Title: Danio rerio rngtt, mRNA-capping enzyme [Q6NY98]

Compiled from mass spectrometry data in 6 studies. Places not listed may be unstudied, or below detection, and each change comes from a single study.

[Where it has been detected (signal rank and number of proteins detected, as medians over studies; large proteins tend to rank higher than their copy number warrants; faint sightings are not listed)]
embryo  #3200 of 7700 (1 study)
PAC2 cells  #3000 of 6400 (1 study)
sperm  #2700 of 4700 (1 study)
atrium  #3100 of 5300 (1 study)
larva  #3600 of 6000 (1 study)
larval trunk  #4300 of 6800 (1 study)